**Ccdc71l (Coiled-coil domain-containing 71-like) in Mus musculus [E9Q4T4]**

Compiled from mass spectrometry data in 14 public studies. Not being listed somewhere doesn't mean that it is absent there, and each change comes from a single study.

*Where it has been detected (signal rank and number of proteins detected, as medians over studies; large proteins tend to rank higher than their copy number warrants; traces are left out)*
  glomerulus [#2800 of 6300 (1 study)]
  Th17 cells [#2800 of 6000 (1 study)]
  microglia [#4000 of 7000 (1 study)]
  neural progenitor cells [#4100 of 6300 (1 study)]
  BV-2 cells [#4500 of 7100 (2 studies, 3800 to 5200)]
  splenic red pulp macrophages [#4400 of 6400 (1 study)]
  cytotoxic T cells [#4600 of 6800 (2 studies, 4600 to 4700)]
  IMG microglial cells [#5700 of 8300 (1 study)]

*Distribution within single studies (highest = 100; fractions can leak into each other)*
  microglia 100, BV-2 cells 45, cultured microglia 21

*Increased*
  fluvastatin pre-treatment vs none, both LPS + IL-4 in normal medium — splenic B cells from adult C57BL/6J mice — 1.7-fold (n=4)

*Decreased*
  activated vs naive — primary B cells from mouse lymph nodes — 1.9-fold (n=3)
  anti-CD40 (40 h) vs naive — B cells purified from lymph nodes of adult C57BL/6 mice — 3.2-fold (n=3)
  anti-IgM (40 h) vs naive — B cells purified from lymph nodes of adult C57BL/6 mice — 8-fold (n=3)
  anti-IgM + anti-CD40 (40 h) vs naive — B cells purified from lymph nodes of adult C57BL/6 mice — 9.8-fold (n=3)
  anti-IgM + anti-CD40 + IL-4 (40 h) vs naive — B cells purified from lymph nodes of adult C57BL/6 mice — 3-fold (n=3)
  IL-4 vs untreated — cultured primary mouse mast cells — 1.8-fold (n=4)
  IgE and IL-4 vs untreated — cultured primary mouse mast cells — 2.9-fold (n=4)
  IL-4 and IL-33 vs untreated — cultured primary mouse mast cells — 1.6-fold (n=4)
  IgE, IL-4 and IL-33 vs untreated — cultured primary mouse mast cells — 1.7-fold (n=4)
  postnatal day 5 vs day 2 — oocytes isolated from mouse ovaries — 7.3-fold (n=6)
  4 weeks vs 1 week of age — spleen of C57BL/6J mice — 2.3-fold (n=10)

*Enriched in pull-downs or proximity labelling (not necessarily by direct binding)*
  Mta3-FLAG pull-down vs untagged control pull-down — anti-FLAG pull-downs from nuclear extracts of mouse E14 embryonic stem cells — quantified only in Mta3 bait (n=3, technical repeats)